== PDC1 (Pyruvate decarboxylase 1) in Vitis vinifera [Q9FVE1] ==

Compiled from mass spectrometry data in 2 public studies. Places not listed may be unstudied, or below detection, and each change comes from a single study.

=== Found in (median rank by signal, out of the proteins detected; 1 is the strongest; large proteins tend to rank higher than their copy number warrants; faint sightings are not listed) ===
* berry skin (Vitis vinifera with Vitis berlandieri with Vitis riparia): no. 200 of 1000 (1 study)
* berry skin: no. 300 of 1000 (1 study)
* young leaf: no. 520 of 2400 (1 study)
* young leaf (Vitis vinifera with Grapevine red blotch virus): no. 550 of 2400 (1 study)
* berry skin (Vitis vinifera with Vitis labrusca): no. 430 of 820 (1 study)
* leaf petiole (Vitis vinifera with Grapevine red blotch virus): no. 1200 of 4000 (1 study)
* leaf (Vitis vinifera with Grapevine red blotch virus): no. 1400 of 3000 (1 study)
* leaf petiole: no. 1800 of 3900 (1 study)
* leaf: no. 1600 of 2900 (1 study)